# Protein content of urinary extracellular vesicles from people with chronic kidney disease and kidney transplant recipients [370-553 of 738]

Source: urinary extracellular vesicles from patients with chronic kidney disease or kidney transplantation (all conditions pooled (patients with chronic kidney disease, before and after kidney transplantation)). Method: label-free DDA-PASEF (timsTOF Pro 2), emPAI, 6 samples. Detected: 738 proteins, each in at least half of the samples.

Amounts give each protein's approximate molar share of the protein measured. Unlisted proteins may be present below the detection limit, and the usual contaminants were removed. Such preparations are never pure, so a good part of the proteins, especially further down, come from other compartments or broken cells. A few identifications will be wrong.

{"symbol": "BAIAP2L1", "share (%)": 0.069, "annotated in": "cytoplasm and cytoskeleton"}
{"symbol": "BLVRB", "share (%)": 0.068, "annotated in": "cytoplasm"}
{"symbol": "STK24", "share (%)": 0.068, "annotated in": "cytoplasm and nucleus"}
{"symbol": "BPIFA1", "share (%)": 0.068, "annotated in": "secreted"}
{"symbol": "CAPG", "share (%)": 0.068, "annotated in": "nucleus and cytoplasm"}
{"symbol": "SLC44A2", "share (%)": 0.067, "annotated in": "cell membrane and mitochondrion"}
{"symbol": "TPP1", "share (%)": 0.067, "annotated in": "lysosome and melanosome"}
{"symbol": "YWHAH", "share (%)": 0.067, "annotated in": ""}
{"symbol": "CBR1", "share (%)": 0.066, "annotated in": "cytoplasm"}
{"symbol": "AQP1", "share (%)": 0.066, "annotated in": "cell membrane"}
{"symbol": "IGKV2D-24/IGKV2-24", "share (%)": 0.066, "annotated in": "secreted and cell membrane"}
{"symbol": "PSMA5", "share (%)": 0.066, "annotated in": "cytoplasm and nucleus"}
{"symbol": "IGFBP2", "share (%)": 0.066, "annotated in": "secreted"}
{"symbol": "EHD3", "share (%)": 0.066, "annotated in": "recycling endosome membrane and cell membrane"}
{"symbol": "AKR1A1", "share (%)": 0.065, "annotated in": "cytoplasm and cytosol"}
{"symbol": "LAMP2", "share (%)": 0.065, "annotated in": "lysosome and endosome membrane"}
{"symbol": "RAB1A/RAB1B", "share (%)": 0.065, "annotated in": "Golgi and endoplasmic reticulum"}
{"symbol": "CNDP2", "share (%)": 0.064, "annotated in": "cytoplasm"}
{"symbol": "GLB1", "share (%)": 0.064, "annotated in": "lysosome and cytoplasm"}
{"symbol": "C11orf52", "share (%)": 0.064, "annotated in": ""}
{"symbol": "AHCY", "share (%)": 0.064, "annotated in": "cytoplasm and melanosome"}
{"symbol": "H2AC4/H2AJ/H2AC14/…", "share (%)": 0.064, "annotated in": "nucleus and chromosome"}
{"symbol": "RAB2A", "share (%)": 0.064, "annotated in": "endoplasmic reticulum and melanosome"}
{"symbol": "NAPSA", "share (%)": 0.063, "annotated in": "secreted"}
{"symbol": "CAPZB", "share (%)": 0.063, "annotated in": "cytoplasm and cytoskeleton"}
{"symbol": "CPNE3", "share (%)": 0.062, "annotated in": "nucleus and cytoplasm"}
{"symbol": "PGLS", "share (%)": 0.062, "annotated in": "cytoplasm"}
{"symbol": "PON1", "share (%)": 0.062, "annotated in": "secreted and extracellular space"}
{"symbol": "PGAM1", "share (%)": 0.061, "annotated in": ""}
{"symbol": "RAB5A", "share (%)": 0.061, "annotated in": "cell membrane and early endosome membrane"}
{"symbol": "AGT", "share (%)": 0.061, "annotated in": "secreted"}
{"symbol": "VPS37D", "share (%)": 0.06, "annotated in": "late endosome membrane"}
{"symbol": "ARPC4", "share (%)": 0.06, "annotated in": "cytoplasm and cytoskeleton"}
{"symbol": "CD5L", "share (%)": 0.059, "annotated in": "secreted and cytoplasm"}
{"symbol": "COTL1", "share (%)": 0.059, "annotated in": "cytoplasm and cytoskeleton"}
{"symbol": "UBE2D3/UBE2D2", "share (%)": 0.059, "annotated in": "cell membrane and endosome membrane"}
{"symbol": "PI16", "share (%)": 0.058, "annotated in": "secreted"}
{"symbol": "FTL", "share (%)": 0.058, "annotated in": "cytoplasmic vesicle and autophagosome"}
{"symbol": "HSPA2", "share (%)": 0.057, "annotated in": "cytoplasm and cytoskeleton"}
{"symbol": "HSPA6", "share (%)": 0.057, "annotated in": ""}
{"symbol": "PI3", "share (%)": 0.056, "annotated in": "secreted"}
{"symbol": "GNA13", "share (%)": 0.056, "annotated in": "cell membrane and melanosome"}
{"symbol": "GSTA1/GSTA3/GSTA2", "share (%)": 0.056, "annotated in": "cytoplasm"}
{"symbol": "C1QC", "share (%)": 0.056, "annotated in": "secreted and cell surface"}
{"symbol": "CST4", "share (%)": 0.056, "annotated in": "secreted"}
{"symbol": "CD27", "share (%)": 0.056, "annotated in": "cell membrane"}
{"symbol": "DMBT1", "share (%)": 0.055, "annotated in": "secreted"}
{"symbol": "C2", "share (%)": 0.055, "annotated in": "secreted and cell surface"}
{"symbol": "PKP1", "share (%)": 0.055, "annotated in": "cell junction and desmosome"}
{"symbol": "MIF", "share (%)": 0.054, "annotated in": "secreted and cytoplasm"}
{"symbol": "EPS8L1", "share (%)": 0.054, "annotated in": "cytoplasm"}
{"symbol": "CNP", "share (%)": 0.053, "annotated in": "membrane and melanosome"}
{"symbol": "C8A", "share (%)": 0.052, "annotated in": "secreted and target cell membrane"}
{"symbol": "RAB11A/RAB11B", "share (%)": 0.052, "annotated in": "cell membrane and endosome membrane"}
{"symbol": "CHMP2B", "share (%)": 0.051, "annotated in": "cytoplasm and cytosol"}
{"symbol": "NGFR", "share (%)": 0.051, "annotated in": "cell membrane and cytoplasm"}
{"symbol": "HPGD", "share (%)": 0.051, "annotated in": "cytoplasm"}
{"symbol": "IFITM1/IFITM2/IFITM3", "share (%)": 0.051, "annotated in": "cell membrane and lysosome"}
{"symbol": "ANGPTL2", "share (%)": 0.051, "annotated in": "secreted"}
{"symbol": "CD63", "share (%)": 0.051, "annotated in": "cell membrane and lysosome"}
{"symbol": "MITD1", "share (%)": 0.05, "annotated in": "late endosome membrane and midbody"}
{"symbol": "SERPINA12", "share (%)": 0.05, "annotated in": "secreted"}
{"symbol": "KLK3", "share (%)": 0.05, "annotated in": "secreted"}
{"symbol": "CPA4", "share (%)": 0.049, "annotated in": "secreted"}
{"symbol": "SLC12A1", "share (%)": 0.049, "annotated in": "apical cell membrane"}
{"symbol": "GPI", "share (%)": 0.049, "annotated in": "cytoplasm and secreted"}
{"symbol": "GUCA2A", "share (%)": 0.048, "annotated in": "secreted"}
{"symbol": "SLC44A4", "share (%)": 0.048, "annotated in": "membrane and apical cell membrane"}
{"symbol": "GLO1", "share (%)": 0.048, "annotated in": ""}
{"symbol": "IGLV2-18", "share (%)": 0.048, "annotated in": "secreted and cell membrane"}
{"symbol": "C6", "share (%)": 0.048, "annotated in": "secreted and target cell membrane"}
{"symbol": "CYSTM1", "share (%)": 0.047, "annotated in": "membrane"}
{"symbol": "PTMA", "share (%)": 0.047, "annotated in": "nucleus"}
{"symbol": "ALDH9A1", "share (%)": 0.046, "annotated in": "cytoplasm and cytosol"}
{"symbol": "ACY1", "share (%)": 0.046, "annotated in": "cytoplasm"}
{"symbol": "MUC1", "share (%)": 0.046, "annotated in": "apical cell membrane and secreted"}
{"symbol": "CA4", "share (%)": 0.046, "annotated in": "cell membrane"}
{"symbol": "ABCB1", "share (%)": 0.046, "annotated in": "cell membrane and apical cell membrane"}
{"symbol": "QPCT", "share (%)": 0.045, "annotated in": "secreted"}
{"symbol": "LMNA", "share (%)": 0.045, "annotated in": "nucleus and nucleoplasm"}
{"symbol": "P4HB", "share (%)": 0.045, "annotated in": "endoplasmic reticulum and melanosome"}
{"symbol": "GSDMA", "share (%)": 0.045, "annotated in": "cytoplasm and perinuclear region"}
{"symbol": "GLUD1", "share (%)": 0.045, "annotated in": "mitochondrion and endoplasmic reticulum"}
{"symbol": "APCS", "share (%)": 0.045, "annotated in": "secreted"}
{"symbol": "STXBP2", "share (%)": 0.044, "annotated in": ""}
{"symbol": "RHCG", "share (%)": 0.044, "annotated in": "cell membrane and apical cell membrane"}
{"symbol": "AKR1B1", "share (%)": 0.044, "annotated in": "cytoplasm"}
{"symbol": "TPM3/TPM1", "share (%)": 0.044, "annotated in": "cytoplasm and cytoskeleton"}
{"symbol": "PTTG1IP", "share (%)": 0.044, "annotated in": "membrane and cytoplasm"}
{"symbol": "PTPRJ", "share (%)": 0.043, "annotated in": "cell membrane and cell projection"}
{"symbol": "IGFBP3", "share (%)": 0.043, "annotated in": "secreted and nucleus"}
{"symbol": "KLKB1", "share (%)": 0.043, "annotated in": "secreted"}
{"symbol": "SPINK5", "share (%)": 0.043, "annotated in": "secreted"}
{"symbol": "GLIPR2", "share (%)": 0.042, "annotated in": "Golgi"}
{"symbol": "CTSC", "share (%)": 0.042, "annotated in": "lysosome"}
{"symbol": "DPT", "share (%)": 0.042, "annotated in": "secreted and extracellular space"}
{"symbol": "RAB13", "share (%)": 0.042, "annotated in": "cell membrane and cytoplasmic vesicle membrane"}
{"symbol": "VASN", "share (%)": 0.042, "annotated in": "membrane and secreted"}
{"symbol": "DCXR", "share (%)": 0.042, "annotated in": "membrane"}
{"symbol": "VCL", "share (%)": 0.042, "annotated in": "cell membrane and cell junction"}
{"symbol": "CIB1", "share (%)": 0.042, "annotated in": "membrane and cell membrane"}
{"symbol": "AQP2", "share (%)": 0.042, "annotated in": "apical cell membrane and basolateral cell membrane"}
{"symbol": "PRDX5", "share (%)": 0.042, "annotated in": "mitochondrion and cytoplasm"}
{"symbol": "SPARCL1", "share (%)": 0.042, "annotated in": "secreted and extracellular space"}
{"symbol": "ANXA7", "share (%)": 0.041, "annotated in": ""}
{"symbol": "HEBP2", "share (%)": 0.041, "annotated in": "cytoplasm and mitochondrion"}
{"symbol": "CTSZ", "share (%)": 0.041, "annotated in": "lysosome"}
{"symbol": "LAIR1", "share (%)": 0.041, "annotated in": "cell membrane"}
{"symbol": "ATP5F1A", "share (%)": 0.041, "annotated in": "mitochondrion and cell membrane"}
{"symbol": "DNAJC5", "share (%)": 0.041, "annotated in": "cytoplasm and cytosol"}
{"symbol": "TSPAN1", "share (%)": 0.041, "annotated in": "cell membrane and lysosome"}
{"symbol": "POF1B", "share (%)": 0.041, "annotated in": "cell junction and tight junction"}
{"symbol": "ELANE", "share (%)": 0.041, "annotated in": "cytoplasmic vesicle and phagosome"}
{"symbol": "TNFRSF12A", "share (%)": 0.04, "annotated in": "membrane"}
{"symbol": "C1RL", "share (%)": 0.04, "annotated in": "secreted"}
{"symbol": "ATP6V1A", "share (%)": 0.04, "annotated in": "cytoplasm and cytosol"}
{"symbol": "CDH1", "share (%)": 0.04, "annotated in": "cell junction and adherens junction"}
{"symbol": "CTSH", "share (%)": 0.04, "annotated in": "lysosome"}
{"symbol": "ESAM", "share (%)": 0.04, "annotated in": "cell junction and adherens junction"}
{"symbol": "IGHV1-69D/IGHV1-8/IGHV1-46/…", "share (%)": 0.04, "annotated in": "secreted and cell membrane"}
{"symbol": "EIF4A1/EIF4A2", "share (%)": 0.04, "annotated in": "cytoplasm and perinuclear region"}
{"symbol": "CRB3", "share (%)": 0.039, "annotated in": "apical cell membrane and cell junction"}
{"symbol": "MXRA8", "share (%)": 0.039, "annotated in": "cell membrane and cell junction"}
{"symbol": "NME1/NME2", "share (%)": 0.038, "annotated in": "cytoplasm and nucleus"}
{"symbol": "ENO3", "share (%)": 0.038, "annotated in": "cytoplasm"}
{"symbol": "CD300LG", "share (%)": 0.038, "annotated in": "apical cell membrane and basolateral cell membrane"}
{"symbol": "PSMA6", "share (%)": 0.038, "annotated in": "cytoplasm and nucleus"}
{"symbol": "H1-4/H1-2/H1-3", "share (%)": 0.037, "annotated in": "nucleus and chromosome"}
{"symbol": "UBE2N", "share (%)": 0.037, "annotated in": "nucleus and cytoplasm"}
{"symbol": "MAN1A1", "share (%)": 0.037, "annotated in": "Golgi"}
{"symbol": "SPINT2", "share (%)": 0.037, "annotated in": "cell membrane and cytoplasm"}
{"symbol": "ECM1", "share (%)": 0.036, "annotated in": "secreted and extracellular space"}
{"symbol": "ENDOD1", "share (%)": 0.036, "annotated in": "secreted"}
{"symbol": "CREG1", "share (%)": 0.036, "annotated in": "secreted"}
{"symbol": "ADIPOQ", "share (%)": 0.036, "annotated in": "secreted"}
{"symbol": "ATP6V1G1", "share (%)": 0.036, "annotated in": "apical cell membrane"}
{"symbol": "CPM", "share (%)": 0.036, "annotated in": "cell membrane"}
{"symbol": "C1QB", "share (%)": 0.036, "annotated in": "secreted and cell surface"}
{"symbol": "EEF2", "share (%)": 0.036, "annotated in": "cytoplasm and nucleus"}
{"symbol": "CD44", "share (%)": 0.036, "annotated in": "cell membrane and cell projection"}
{"symbol": "LBP", "share (%)": 0.036, "annotated in": "secreted and cytoplasmic granule membrane"}
{"symbol": "SDC1", "share (%)": 0.036, "annotated in": "membrane and secreted"}
{"symbol": "APOC2", "share (%)": 0.035, "annotated in": "secreted"}
{"symbol": "TXNDC17", "share (%)": 0.035, "annotated in": "cytoplasm"}
{"symbol": "KLK1", "share (%)": 0.034, "annotated in": ""}
{"symbol": "FBLN5", "share (%)": 0.034, "annotated in": "secreted and extracellular space"}
{"symbol": "IGLV2-8", "share (%)": 0.034, "annotated in": "secreted and cell membrane"}
{"symbol": "VAT1", "share (%)": 0.034, "annotated in": "cytoplasm and mitochondrion"}
{"symbol": "PHPT1", "share (%)": 0.033, "annotated in": "cytoplasm"}
{"symbol": "GNS", "share (%)": 0.033, "annotated in": "lysosome"}
{"symbol": "SCARB2", "share (%)": 0.033, "annotated in": "lysosome"}
{"symbol": "PROM2", "share (%)": 0.033, "annotated in": "apical cell membrane and basolateral cell membrane"}
{"symbol": "HLA-DMB", "share (%)": 0.033, "annotated in": "late endosome membrane and lysosome"}
{"symbol": "ENPEP", "share (%)": 0.032, "annotated in": "cell membrane"}
{"symbol": "F11R", "share (%)": 0.032, "annotated in": "cell junction and tight junction"}
{"symbol": "CYBRD1", "share (%)": 0.032, "annotated in": "cell membrane and apical cell membrane"}
{"symbol": "PSMB5", "share (%)": 0.032, "annotated in": "cytoplasm and nucleus"}
{"symbol": "SNX18", "share (%)": 0.032, "annotated in": "endomembrane system and endosome membrane"}
{"symbol": "MMP9", "share (%)": 0.032, "annotated in": "secreted and extracellular space"}
{"symbol": "IGLV9-49", "share (%)": 0.031, "annotated in": "secreted and cell membrane"}
{"symbol": "FRK", "share (%)": 0.031, "annotated in": "cytoplasm and nucleus"}
{"symbol": "SDCBP2", "share (%)": 0.031, "annotated in": "cytoplasm and nucleus"}
{"symbol": "DNASE1", "share (%)": 0.031, "annotated in": "secreted and zymogen granule"}
{"symbol": "FCN2", "share (%)": 0.031, "annotated in": "secreted"}
{"symbol": "COL1A1", "share (%)": 0.03, "annotated in": "secreted and extracellular space"}
{"symbol": "APOB", "share (%)": 0.03, "annotated in": "cytoplasm and secreted"}
{"symbol": "EFNB1", "share (%)": 0.03, "annotated in": "cell membrane and membrane raft"}
{"symbol": "ARHGDIA", "share (%)": 0.03, "annotated in": "cytoplasm"}
{"symbol": "ACP2", "share (%)": 0.03, "annotated in": "lysosome"}
{"symbol": "C4BPA", "share (%)": 0.029, "annotated in": "secreted"}
{"symbol": "PRDX4", "share (%)": 0.029, "annotated in": "cytoplasm and endoplasmic reticulum"}
{"symbol": "IGFBP5", "share (%)": 0.029, "annotated in": "secreted and cytoplasm"}
{"symbol": "CRNN", "share (%)": 0.029, "annotated in": "cytoplasm"}
{"symbol": "MUC5B", "share (%)": 0.029, "annotated in": "secreted"}
{"symbol": "MGAM", "share (%)": 0.029, "annotated in": "apical cell membrane"}
{"symbol": "CDH13", "share (%)": 0.029, "annotated in": "cell membrane and cytoplasm"}
{"symbol": "ACTR2", "share (%)": 0.029, "annotated in": "cytoplasm and cytoskeleton"}
{"symbol": "SRI", "share (%)": 0.029, "annotated in": "cytoplasm and sarcoplasmic reticulum membrane"}
{"symbol": "F9", "share (%)": 0.029, "annotated in": "secreted"}
{"symbol": "HSPG2", "share (%)": 0.028, "annotated in": "secreted and extracellular space"}
{"symbol": "MDH2", "share (%)": 0.028, "annotated in": "mitochondrion"}
{"symbol": "FLOT2", "share (%)": 0.028, "annotated in": "cell membrane and membrane"}
{"symbol": "ART3", "share (%)": 0.028, "annotated in": "cell membrane"}
{"symbol": "COL6A1", "share (%)": 0.028, "annotated in": "secreted and extracellular space"}